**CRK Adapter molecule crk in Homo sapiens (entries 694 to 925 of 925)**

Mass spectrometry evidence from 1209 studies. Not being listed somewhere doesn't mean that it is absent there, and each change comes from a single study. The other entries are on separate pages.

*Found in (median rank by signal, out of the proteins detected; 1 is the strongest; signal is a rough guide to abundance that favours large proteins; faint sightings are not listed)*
• UT-7 cells — #3600 of 5900 (1 study)
• Huh7 cells (Homo sapiens with MERS coronavirus) — #3900 of 6900 (1 study)
• HEL92.1.7 cells — #3700 of 5800 (1 study)
• tonsil — #3400 of 5000 (1 study)
• D283 Med cells — #4700 of 9600 (1 study)
• SD-1 cells — #3700 of 5700 (1 study)
• RS4;11 cells — #3800 of 5800 (1 study)
• CD34+ hematopoietic stem/progenitor cells — #4200 of 7000 (1 study)
• HEL cells — #3800 of 5500 (1 study)
• EOL-1 cells — #3900 of 5900 (1 study)
• fibroblasts (Homo sapiens with Human betaherpesvirus 5) — #4300 of 6900 (1 study)
• KBM-7 cells — #4600 of 7500 (1 study)
• MM.1S cells — #4500 of 7000 (3 studies, 3300 to 4800)
• NCI-H929 cells — #5000 of 8500 (1 study)
• OV231 cells — #4700 of 7200 (1 study)
• JJN-3 cells — #5500 of 8400 (1 study)
• HMy2.C1R cells — #5400 of 7700 (1 study)

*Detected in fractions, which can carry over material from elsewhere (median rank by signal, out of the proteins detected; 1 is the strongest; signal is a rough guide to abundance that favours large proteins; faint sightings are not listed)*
• N/TERT keratinocytes, culture medium — #140 of 740 (1 study)
• PANC-1 cells, culture medium — #440 of 2800 (1 study)
• retina, lysis buffer extract — #620 of 4400 (1 study)
• MDA-MB-231 cells, culture medium — #520 of 2800 (2 studies, 490 to 540)
• MIA PaCa-2 cells, soluble fraction — #440 of 2000 (1 study)
• urine, extracellular vesicles — #390 of 1500 (1 study)
• HPDE cells, culture medium — #450 of 2000 (1 study)
• LS1034 cells, culture medium — #790 of 5700 (1 study)
• MDA-MB-231 cells, cytosol — #710 of 4200 (1 study)
• SW480 cells, culture medium — #660 of 3700 (2 studies, 520 to 810)
• brain white matter, myelin — #740 of 4600 (1 study)
• brain microvascular endothelial cells, culture medium — #470 of 1700 (1 study)
• fibroblasts, cytosol (Homo sapiens with Murine respirovirus) — #900 of 5900 (1 study)
• HNSCC cell lines, culture medium — #640 of 3000 (1 study)
• fibroblasts, cytosol — #930 of 6100 (1 study)
• lung cancer cell lines, culture medium — #770 of 4100 (1 study)
• MDA-MB-231 cells, sheddome supernatant — #540 of 2100 (1 study)
• MIA PaCa-2 cells, culture medium — #630 of 2600 (2 studies, 560 to 700)
• glioblastoma cells, culture medium — #590 of 2300 (2 studies, 510 to 680)
• HCT116 cells, cytoplasm — #730 of 3200 (1 study)
• nasal epithelial cells, mucus — #820 of 4000 (1 study)
• cancer-associated fibroblasts, culture medium — #840 of 4100 (1 study)
• RKO cells, culture medium — #630 of 2200 (1 study)
• colorectal cancer cell lines, culture medium — #870 of 4100 (1 study)
• bronchial epithelial cells, mucus — #860 of 4000 (1 study)
• engineered vascular tissue, ECM-enriched extract (guanidine) — #1200 of 7800 (1 study)
• pancreatic cancer cell lines, culture medium — #920 of 4100 (1 study)
• HCT116 cells, culture medium — #700 of 2400 (1 study)
• hippocampus, lysis buffer extract — #980 of 4300 (1 study)
• iPSC-derived astrocytes, culture medium — #860 of 3100 (1 study)
• IMR-90 cells, soluble fraction — #1300 of 7100 (1 study)
• foreskin fibroblasts, cytoplasm — #1200 of 5900 (1 study)
• iPSC-derived astrocytes, extracellular vesicles — #950 of 3600 (1 study)
• HUVEC, culture medium — #910 of 3100 (1 study)
• HBEC34-KT cells, culture medium — #1200 of 5000 (1 study)
• HEK293 cells, cytosol — #970 of 3500 (1 study)
• iPSC-derived astrocytes, extracellular vesicles (Homo sapiens with JC polyomavirus) — #1000 of 3600 (1 study)
• BEAS-2B cells, cytoplasm — #1100 of 3800 (1 study)
• naive pluripotent stem cells, chromatin — #1500 of 5600 (1 study)
• engineered vascular tissue, soluble extract — #1900 of 8100 (1 study)
• HEK293F cells, cytoplasm — #1600 of 5700 (1 study)

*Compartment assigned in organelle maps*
• cytosol — U2OS cells, Flp-In 293 cells, HFFF2 cells, HEK293 cells, SGBS adipocytes, SGBS preadipocytes, iNeurons, CFBE41o- cells, A549 cells
• cytoplasm — MRC-5 cells, fibroblasts

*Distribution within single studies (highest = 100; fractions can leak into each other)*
• cortical neurons 100, neural progenitor cells 49, induced pluripotent stem cells 29
• A375 cells 100, SK-MEL-3 cells 89, RPMI-7951 cells 66, SK-MEL-1 cells 60, down to SH-4 cells 49
• TANOUE cells 100, REH cells 92, MN-60 cells 87, TMD5 cells 83, down to NALL-1 cells 36
• COR-L24 cells 100, TT cells 46, SU.86.86 cells 31, KYSE-270 cells 17
• foreskin fibroblasts 100, 2102Ep cells 63, embryonic stem cells 31
• HUVEC 100, iPSC-derived endothelial cells 99, induced pluripotent stem cells 27
• CAL-33 cells 100, SK-N-AS cells 84, HEK293T cells 76, Jurkat cells 31
• white adipose tissue 100, adipocytes 85, stromal vascular fraction 43
• Hep3B cells 100, HuH-1 cells 98, PH5CH hepatocytes 88, SNU-387 cells 83, down to PLC/PRF/5 cells 35
• MCF7 cells 100, NCI-H1975 cells 94, BLM cells 85, LPS141 cells 77, down to Jurkat cells 20
• MIA PaCa-2 cells 100, PANC-1 cells 66, SW1990 cells 52, AsPC-1 cells 46, down to HPAC cells 22
• Hep3B cells 100, HuH-1 cells 98, PH5CH cells 88, SNU-387 cells 82, down to PLC/PRF/5 cells 35
• NCI-H23 cells culture medium 100, NCI-H1975 cells culture medium 61, NCI-H1437 cells culture medium 25
• SH-SY5Y cells 100, NLF cells 70, NBL-S cells 45
• pancreatic stellate cells 100, PANC-1 and stellate cell co-culture 48, PANC-1 cells 37
• KURAMOCHI cells 100, CaOV3 cells 54, A2780 cells 49, IGROV1 cells 48, down to ES-2 cells 32
• fractions of neural stem cells: cytosol 100, whole 81, nucleus 32
• fractions of HEK293T cells: whole 100, microsomes 58, SEC61b-positive ER membrane vesicles 54

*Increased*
• human 22Rv1 prostate cancer cells; PeS-9 (4 µM, 48 h) vs DMSO vehicle: 1.6-fold (n=3)
• human A673 Ewing sarcoma cells with doxycycline-inducible EWSR1-FLI1 shRNA; doxycycline-induced EWSR1-FLI1 knockdown vs untreated: 1.5-fold (n=3)
• extracellular vesicles isolated from human amniotic fluid; term vs second trimester gestation: 3.9-fold (n=6)
• human BT-549 breast cancer cells vs human MCF-10A breast epithelial cells; BT-549 triple-negative breast cancer cells vs non-tumorigenic MCF-10A cells: 1.5-fold (n=9)
• engineered cardiac microtissues from human embryonic stem cell-derived cardiomyocytes and fibroblasts; hESC-macrophage engraftment vs no macrophages, day 3: 2-fold (n=7)
• engineered cardiac microtissues from human embryonic stem cell-derived cardiomyocytes and fibroblasts; hESC-macrophage engraftment vs no macrophages, day 14: 1.7-fold (n=9)
• human cerebral organoids derived from stem cells; day 70 vs day 0 of differentiation: 1.3-fold (n=4)
• human cerebral organoids derived from stem cells; day 120 vs day 0 of differentiation: 1.3-fold (n=4)
• cortical neurons differentiated from human induced pluripotent stem cells vs neural progenitor cells differentiated from human induced pluripotent stem cells; neurons vs neural progenitor cells: 2-fold (n=6)
• 10-week cortical organoids differentiated from human induced pluripotent stem cells vs human induced pluripotent stem cells (UCLiOO017-A-1 line); cortical organoids (IDMA medium) vs undifferentiated iPSCs: 2-fold (n=3)
• patient-derived GNS166 glioma stem cells cultured as adherent neural stem cell cultures; 5 µM FRB56 vs untreated: 1.6-fold (n=4)
• human HEK293 wild-type cells; hypoxia (1% O2, 1 week) vs normoxia (21% O2): 1.8-fold (n=3)
• human HEK293T cells; chronic heat stress 39 °C for 4 days vs 37 °C, Hsp90α knockout: 1.7-fold (n=3)
• human induced pluripotent stem cells undergoing hepatogenic differentiation; day 20 of HC3X differentiation vs day 0 undifferentiated: 1.7-fold (n=4)
• immature hepatocytes (day 16 of differentiation) derived from human embryonic stem cells; HNF4A DNA-binding domain deletion vs wild type, at day 16: 1.6-fold (n=4)
• human HT-29 colorectal adenocarcinoma cells; 25 µM mitragynine (24 h) vs DMSO vehicle: 1.6-fold (n=5)
• serum-free conditioned medium of human HTB94 chondrosarcoma cells; ADAM15 siRNA knockdown vs non-targeting control siRNA: 1.6-fold (n=3)
• proliferative early-passage human IMR90 lung fibroblasts; Inflachromene (5 days) vs untreated: 1.7-fold (n=3)
• induced hepatocytes differentiated from human iPSCs in culture vs human induced pluripotent stem cells; induced hepatocytes vs iPSCs, both control: 1.6-fold (n=5)
• H9 human embryonic stem cells differentiating into induced neurons by NGN2 induction; day 6 vs day 0 of neuronal differentiation: 1.4-fold (n=2)
• H9 human embryonic stem cells differentiating into induced neurons by NGN2 induction; day 8 vs day 0 of neuronal differentiation: 1.5-fold (n=2)
• H9 human embryonic stem cells differentiating into induced neurons by NGN2 induction; day 10 vs day 0 of neuronal differentiation: 1.6-fold (n=2)
• H9 human embryonic stem cells differentiating into induced neurons by NGN2 induction; day 12 vs day 0 of neuronal differentiation: 1.5-fold (n=2)
• human iPSC-derived NGN2-induced glial-free excitatory neurons (igNeurons) differentiated from iPSCs; 9 days of differentiation vs undifferentiated iPSCs: 1.8-fold (n=3)
• human iPSC-derived NGN2-induced glial-free excitatory neurons (igNeurons) differentiated from iPSCs; day 40 neurons vs undifferentiated iPSCs: 1.7-fold (n=3)
• human iPSC-derived endothelial cells vs human induced pluripotent stem cells; iPSC-derived endothelial cells (day 21) vs undifferentiated iPSCs: 3.2-fold (n=3)
• human KOLF2.1J iPSCs differentiated into neurons in culture; day 10 of neuronal differentiation vs undifferentiated iPSCs: 1.5-fold (n=5)
• human KOLF2.1J iPSCs differentiated into neurons in culture; day 14 of neuronal differentiation vs undifferentiated iPSCs: 1.6-fold (n=5)
• human Ff-I01 iPSCs differentiated into hepatocyte-like cells in 2D culture; day 4 of differentiation vs day 0 iPSCs: 1.8-fold (n=2)
• human K029A melanoma cells; chronic BRAF-inhibitor resistant vs parental, both DMSO-treated: 1.5-fold (n=3)
• RIPA-soluble protein fraction of human liver tissue; severe alcohol-related hepatitis vs healthy liver: 1.5-fold (n=11)
• human LUHMES cells differentiated towards neurons in culture; day 15 of differentiation vs day 0, wild type: 2-fold (n=3)
• human MCF10A cells; TGF-β1 (10 days) vs untreated: 1.5-fold (n=2)
• human MDA-MB-231 breast cancer cells; palbociclib (7 days) vs DMSO, serum-free medium for the last 24 h: 1.4-fold (n=3)
• human MDA-MB-231 breast cancer cells vs human MCF-10A breast epithelial cells; MDA-MB-231 triple-negative breast cancer cells vs non-tumorigenic MCF-10A cells: 1.6-fold (n=9)
• WHO grade I meningioma tumour tissue from patients; formalin-fixed paraffin-embedded vs fresh frozen preservation: 2.8-fold (n=8)
• human PaTu-8902 pancreatic cancer cells; 5 uM brequinar (7 days) vs DMSO: 1.6-fold (n=3)
• human ReNcell neural stem cells differentiated into neurons; day 8 vs day 0 of neuronal induction, 2D culture: 1.5-fold (n=2)
• human SH-SY5Y neuroblastoma cells; differentiation for 10 days vs undifferentiated, wild type: 1.5-fold (n=3)
• formalin-fixed paraffin-embedded soft tissue sarcoma tumours from patients; synovial sarcoma vs undifferentiated pleomorphic sarcoma: 1.7-fold (n=8)
• human SUM159 breast cancer cells; MZ1-resistant vs parental: 2-fold (n=4)
• post-mortem middle temporal lobe grey matter from human donors; early-onset Alzheimer's disease vs age-matched cognitively unimpaired younger controls: 2.1-fold (n=11)
• urine of adult people; CKD stage 5 vs healthy controls: 3.2-fold (n=6)
• urine of adult people; CKD stage 5 vs CKD stage 1: 3.1-fold (n=9)

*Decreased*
• human bone marrow-derived mesenchymal stromal cells expanded in culture; adipogenic differentiation (14 days) vs undifferentiated: 2.1-fold (n=5)
• normal human dermal fibroblasts cultured in vitro; conversion into adipocyte-like cells vs non-converted fibroblasts: 3.1-fold (n=6)
• human neocortex-derived neuroepithelial stem cell cultures; 60 days of differentiation vs undifferentiated stem cells: 2.2-fold (n=3)
• human neocortex-derived neuroepithelial stem cell cultures; 90 days of differentiation vs undifferentiated stem cells: 1.7-fold (n=3)
• human HEK293T cells; cPDS vs untreated: 1.6-fold (n=5)
• human IMR-32 neuroblastoma cells stably transduced with shRNA lentivirus; PHLDA1 silencing vs control shRNA: 1.6-fold (n=5)
• day-12 induced neurons derived from human H9 embryonic stem cells; ATG12 knockout vs wild type: 1.4-fold (n=3)
• human induced pluripotent stem cells 201B7 vs human dermal fibroblasts HDF1388 in culture; iPSC 201B7 vs parental dermal fibroblasts: 2.4-fold (n=3)
• infrarenal abdominal aorta tissue from human adults; aneurysm tissue without thrombus vs control aorta: 2.8-fold (n=5)
• small extracellular vesicles from the supernatant of human iPSC-derived astrocytes; TNFα and IL-1β stimulation (14 days) vs unstimulated: 1.7-fold (n=5)
• human Ff-I01 iPSCs differentiated into hepatocyte-like cells in 2D culture; day 11 of differentiation vs day 0 iPSCs: 1.4-fold (n=3)
• human Ff-I01 iPSCs differentiated into hepatocyte-like cells in 2D culture; day 17 of differentiation vs day 0 iPSCs: 1.6-fold (n=2)
• liver tissue from patients with hepatocellular carcinoma; hepatocellular carcinoma tumor vs adjacent non-tumor tissue: 1.6-fold (n=124)
• immune cell-depleted cell pellets (tumor, hepatocyte and stromal cells) from liver tissue of patients with hepatocellular carcinoma; hepatocellular carcinoma tumor vs adjacent non-tumorous liver: 1.9-fold (n=29)
• human MCF-7 breast cancer cells FACS-sorted from 3D spheroids; co-culture with neural progenitor cells vs spheroids alone: 1.3-fold (n=4)
• extracellular vesicles secreted by human MOLM-14 acute myeloid leukemia cells; 100 nM crenolanib vs DMSO control: 2.2-fold (n=3)
• extracellular vesicles secreted by human MOLM-14 acute myeloid leukemia cells; 10 nM crenolanib plus 50 nM HPI-1 vs DMSO control: 1.6-fold (n=3)
• laser-microdissected cells from formalin-fixed prostate tissue of a patient with signet ring cell carcinoma; signet ring carcinoma cells vs non-cancerous epithelial cells: 1.8-fold (n=3)
• human SH-SY5Y neuroblastoma cells; retinoic acid in 10% FBS for 6 days vs undifferentiated: 1.6-fold (n=3)
• full-thickness skin biopsies from leg wounds of healthy older adults; 2 days after wounding vs 1 day after wounding: 1.5-fold (n=14)
• full-thickness skin biopsies from leg wounds of healthy older adults; 7 days after wounding vs 1 day after wounding: 1.6-fold (n=14)
• PMA-differentiated human THP-1 cells expressing dCas9-KRAB (CRISPRi); LPS (100 ng/ml, 8 h) vs unstimulated: 1.6-fold (n=6)

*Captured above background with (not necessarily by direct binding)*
• anti-FLAG pull-downs from human BT-12 atypical teratoid rhabdoid tumor cells; 3xFLAG-AMBRA1 pull-down vs 3xFLAG alone, both with pevonedistat: 2-fold (n=5)
• streptavidin pull-downs from human cells expressing MyrPalm-BirA*; biotin vs no biotin in MyrPalm-BirA* cells: quantified only in MyrPalm plus biotin (n=4)
• streptavidin pull-downs from human cells expressing MyrPalm-BirA* vs streptavidin pull-downs from human cells expressing BirA*; MyrPalm-BirA* with biotin vs non-targeted BirA*: quantified only in MyrPalm plus biotin (n=3)
• streptavidin pull-downs of BioID-labelled proteins from human Flp-In T-REx 293 cells; PIH1D1 BioID vs EGFP BioID, with FBS: 2.5-fold (n=3)
• streptavidin pull-downs of BioID-labelled proteins from human Flp-In T-REx 293 cells; PIH1D1 BioID vs EGFP BioID, starvation: 2.9-fold (n=3)
• streptavidin pull-downs of BioID-labelled proteins from human Flp-In T-REx 293 cells; UXT BioID vs EGFP BioID, with FBS: 2.1-fold (n=3)
• streptavidin BioID pull-downs from human HEK293 T-REx Flp-In cells; METTL3-BirA* (C-terminal) pull-down vs NLS-BirA*: 4.3-fold (n=4)
• streptavidin pull-downs from human HEK293T cells transiently expressing BirA* fusion proteins; BirA*-LSD1 pull-down vs BirA*-NLS: 4.1-fold (n=3)
• streptavidin pull-downs from human HEK293T cells transiently expressing BirA* fusion proteins; HDAC1-BirA* pull-down vs BirA*-NLS: 5.4-fold (n=3)
• streptavidin pull-downs from human HEK293T cells transiently expressing BirA* fusion proteins; BirA*-CoREST1 pull-down vs BirA*-NLS: 5.2-fold (n=3)
• streptavidin pull-downs from human HEK293T cells transiently expressing BirA* fusion proteins; BirA*-PHF21A pull-down vs BirA*-NLS: 5.2-fold (n=3)
• NeutrAvidin pull-downs of biotinylated proteins from human HEK293T cells overexpressing PARP-7 fusion proteins; Myc-BirA*-PARP-7 proximity labeling vs GFP-PARP-7 control: quantified only in BirA*-PARP-7 (n=2)
• streptavidin pull-downs of biotinylated proteins from human HEK293T cells; N-terminal BirA-PAX3-FOXO1 proximity labelling vs BirA alone: 5-fold (n=4)
• streptavidin pull-downs of biotinylated proteins from human HEK293T cells; C-terminal BirA-PAX3-FOXO1 proximity labelling vs BirA alone: 4.6-fold (n=4)
• streptavidin pull-downs from human HEK293T (Flp-In T-REx 293) cells with tetracycline-induced expression of the biotin ligase BirA*, grown with biotin; PSMC2-BirA* pull-down vs BirA* alone: 6.7-fold (n=4)
• streptavidin pull-downs of biotinylated proteins from human HEK293T cells; APEX2-HspB2 with equimolar HspB3 vs APEX2-NLS control: 3.9-fold (n=2)
• BioID streptavidin pull-downs from human HEK293T cells; TRMT112-BirA* pull-down vs BirA* alone: 3.4-fold (n=5)
• streptavidin pull-downs of APEX2-labelled proteins from human HEK293T cells expressing APEX2 fusion constructs; wild-type ZFP36L1-APEX2 pull-down vs GFP-APEX2 control: 2.4-fold (n=3)
• anti-HA pull-downs from human MCF-10A cells; HA-PEAK3 pull-down vs empty vector pull-down, no EGF: quantified only in PEAK3 no EGF (n=3)
• anti-HA pull-downs from human MCF-10A cells; HA-PEAK3 pull-down vs empty vector pull-down, both with EGF for 5 min: quantified only in PEAK3 EGF (n=3)
• pull-downs from a mixed lysate of human Jurkat, MCF-7, MV4-11 and SK-N-BE2 cells; DDR1 pY484 phosphopeptide pull-down vs blocked beads: 600-fold (n=14, technical repeats)
• neutravidin pull-downs of biotinylated proteins from human NB4 cells expressing BirA ligase; C/EBPα p42-BirA vs BirA alone: 3-fold (n=8)
• streptavidin pull-downs from human NB4 promyelocytic leukemia cells differentiated with ATRA for 7 days; BirA-KINDLIN3 vs wild type, both with biotin: quantified only in BirA-KINDLIN3 + biotin (n=3)
• streptavidin pull-downs from a human pancreatic cell line (KP4, Suit-2 or h6c7) expressing BirA* constructs; BirA*-KRasG12V pull-down vs BirA* alone, cells on plastic dishes: 2.2-fold (n=3)
• streptavidin pull-downs from human U2OS cells expressing myc-BirA* constructs; myc-BirA*-TLE3 proximity labelling vs myc-BirA* alone: 2.5-fold (n=2)

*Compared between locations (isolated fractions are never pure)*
• Homo sapiens; primary adipocytes vs stromal vascular fraction: 1.7-fold higher (n=7)
• guanidine-HCl extracts of thoracic aortic aneurysm tissue from patients; anion exchange late peak vs protein extract: quantified only in Protein extract (n=3)
• guanidine-HCl extracts of thoracic aortic aneurysm tissue from patients; heparin cation exchange peak vs protein extract: quantified only in Protein extract (n=4)
• Homo sapiens CD4+ T cells; membrane/organelle fraction vs cytosol, resting cells: 2.9-fold lower (n=3)
• cortical brain tissue of healthy adult humans; isolated cerebral vessels vs bulk cortical tissue: 8.1-fold lower (n=4)
• conditioned medium of human DiFi colorectal cancer cells grown in a 3D hollow-fiber bioreactor; heavy EVs vs small EVs: 7-fold lower (n=4)
• conditioned medium of human DiFi colorectal cancer cells grown in a 3D hollow-fiber bioreactor; non-vesicular fraction vs small EVs: quantified only in Small EVs (n=4)
• Homo sapiens; embryonic stem cells vs foreskin fibroblasts: 3.2-fold lower (n=3)
• laser-microdissected epithelial cells from human fallopian tube lesions and high-grade serous carcinoma; FOXJ1-positive vs FOXJ1-negative epithelium: 1.6-fold lower (n=25)
• Homo sapiens; fibroblasts vs iPSCs: 1.7-fold higher (n=3)
• Homo sapiens; foreskin fibroblasts vs H9 embryonic stem cells: 1.4-fold higher (n=3)
• Homo sapiens; foreskin fibroblasts vs HS980 embryonic stem cells: 1.5-fold higher (n=3)
• Homo sapiens HEK293F cells; nuclear fraction vs cytoplasmic fraction: 2.7-fold lower (n=4)
• human HEK293T cells expressing cleavable epitope-tagged REEP5; microsomes vs cell lysate: 1.5-fold lower (n=3)
• human HEK293T cells expressing cleavable epitope-tagged SEC61b; microsomes vs cell lysate: 1.6-fold lower (n=3)
• Homo sapiens; HT-29 cells vs iPSCs: 1.3-fold lower (n=3)
• Homo sapiens; HUVECs vs iPSCs: 3-fold higher (n=3)
• Homo sapiens iPSC-derived cortical neurons; neurites vs somata, wild-type ZNF804A: 2.1-fold higher (n=5)
• extracellular vesicles from conditioned medium of human Jurkat cells; 30,000 g pellet vs 10,000 g pellet: 1.9-fold higher (n=3)
• extracellular vesicles from conditioned medium of human Jurkat cells; 100,000 g pellet vs 10,000 g pellet: 7.2-fold higher (n=3)
• Homo sapiens; KURAMOCHI vs OVSAHO cells: 2.2-fold higher (n=6)
• Homo sapiens; KURAMOCHI vs NIHOVCAR3 cells: 2.7-fold higher (n=6)
• Homo sapiens; KURAMOCHI vs CAOV3 cells: 1.8-fold higher (n=6)
• laser-microdissected formalin-fixed paraffin-embedded lung sections from people with idiopathic pulmonary fibrosis; blood vessels vs alveoli: 6-fold higher (n=3)
• human neural stem cells; nucleus vs whole cell input: 2.3-fold lower (n=4)
• human neural stem cells; nucleus vs cytosol: 2.9-fold lower (n=4)
• Homo sapiens; hSYN1::dTomato+ neurons vs SOX2::EGFP+ progenitors at day 40: 1.3-fold higher (n=3)
• Homo sapiens; skull vs pelvis: 1.9-fold higher (n=15)
• Homo sapiens; skull vs vertebra: 1.8-fold higher (n=15)
• human SW480 colorectal cancer cells; small extracellular vesicles vs cell lysate: 3-fold higher (n=3)
• human SW480 colorectal cancer cells; large extracellular vesicles vs cell lysate: 2.9-fold higher (n=3)
• human SW620 colorectal cancer cells; small extracellular vesicles vs cell lysate: 2.3-fold higher (n=3)
• human SW620 colorectal cancer cells; large extracellular vesicles vs cell lysate: 2.5-fold higher (n=3)
• Homo sapiens; whole adipose tissue vs stromal vascular fraction: 2.1-fold higher (n=7)

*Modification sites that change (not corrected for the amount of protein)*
• K253 acetylation (P46108): human HAP1 cells; HDAC3 knockout with catalytically inactive HDAC3 vs wild type: 1.4-fold higher (n=3)
• S125 phosphorylation (P46108): human BL-2 Burkitt lymphoma cells; 30 min anti-IgM stimulation vs unstimulated, both with DMSO solvent: 3.8-fold higher (n=2)
• S125 phosphorylation (P46108): human HCT116 cells; Salmonella infection (30 min) vs uninfected: 7.3-fold higher (n=3)
• S125 phosphorylation (P46108): human HCT116 cells; Salmonella infection (2 h) vs uninfected: 3.4-fold higher (n=3)
• S125 phosphorylation (P46108): human HCT116 cells; Salmonella infection for 2 h vs 30 min: 2.2-fold lower (n=3)
• S125 phosphorylation (P46108): human hepatocellular carcinoma cells, phosphopeptide-enriched; glucagon vs vehicle: 5-fold higher (n=4)
• S125 phosphorylation (P46108): differentiated human SGBS adipocytes at day 12 vs human SGBS preadipocytes; differentiated adipocytes (solvent) vs preadipocytes: 2.1-fold lower (n=4)
• S125 phosphorylation (P46108): human skin-derived mast cells cultured from skin; SCF (30 min) vs untreated: quantified only in SCF 30 min (n=3)
• S125 phosphorylation (P46108): human skin-derived mast cells cultured from skin; SCF (8 min) vs untreated: quantified only in SCF 8 min (n=3)
• S125 phosphorylation (P46108): human skin-derived mast cells cultured from foreskin tissue; SCF (30 min) vs untreated: quantified only in SCF 30 min (n=3)
• S125 phosphorylation (P46108): human SW-480 colorectal adenocarcinoma cells; LB-100 (4 µM, 12 h) vs untreated: 1.8-fold higher (n=4)
• S304 phosphorylation (P46108): human RPE1 epithelial cells; DYRK1B-SFB overexpression (doxycycline, 36 h) vs DYRK1B control line: 1.4-fold lower (n=2)
• S41 phosphorylation (P46108): differentiated human SGBS adipocytes at day 12; 2 µM rosiglitazone vs solvent control: 32-fold higher (n=4)
• S41 phosphorylation (P46108): differentiated human SGBS adipocytes at day 12 vs human SGBS preadipocytes; differentiated adipocytes (solvent) vs preadipocytes: 15-fold lower (n=4)
• S41 phosphorylation (P46108): human pluripotent stem cells differentiating into cerebral organoids; 4 days vs 0 min of differentiation: 1.4-fold higher (n=4)
• S41 phosphorylation (P46108): human pluripotent stem cells differentiating into cerebral organoids; 8 days vs 0 min of differentiation: 1.7-fold higher (n=4)
• S74 phosphorylation (P46108): human cardiac myocytes (HCM) in culture; 10% serum (10 min) vs untreated: 8-fold higher (n=4)
• S74 phosphorylation (P46108): human ML-1 cells; 10% serum (10 min) vs untreated: 2.3-fold higher (n=4)
• S83 phosphorylation (P46108): human cardiac myocytes (HCM) in culture; 10% serum (10 min) vs untreated: 48-fold lower (n=4)
• S83 phosphorylation (P46108): human ML-1 cells; 10% serum (10 min) vs untreated: 35-fold lower (n=4)
• Y136 phosphorylation (P46108): human BL-2 Burkitt lymphoma cells; 30 min anti-IgM stimulation vs unstimulated, both with DMSO solvent: 5.4-fold higher (n=2)
• Y136 phosphorylation (P46108): human OVCAR-8 ovarian cancer cells; brigatinib (2.5 µM, 1 h) vs untreated: 1.9-fold lower (n=3)
• Y136 phosphorylation (P46108): human OVCAR-8 ovarian cancer cells; brigatinib (2.5 µM, 24 h) vs untreated: 1.9-fold lower (n=3)
• Y221 phosphorylation (P46108): human DLD-1 cells; 10% serum (10 min) vs untreated: 1.5-fold higher (n=4)
• Y221 phosphorylation (P46108): human HaCaT cells; 10% serum (10 min) vs untreated: 2.6-fold higher (n=4)
• Y221 phosphorylation (P46108): human HepG2 cells; 10% serum (10 min) vs untreated: 1.9-fold higher (n=4)
• Y251 phosphorylation (P46108): human BL-2 Burkitt lymphoma cells; 30 min anti-IgM stimulation vs unstimulated, both with DMSO solvent: 3.5-fold higher (n=2)
• Y251 phosphorylation (P46108): human K562 chronic myeloid leukemia cells and their imatinib-resistant derivative ImR; imatinib vs untreated in K562: 5.6-fold lower (n=4)
• Y251 tyrosine phosphorylation (P46108): human TMD8 B-cell lymphoma cells expressing analog-sensitive CSK-T266G; 3-IB-PP1 (15 min) vs DMSO: 3.9-fold higher (n=2)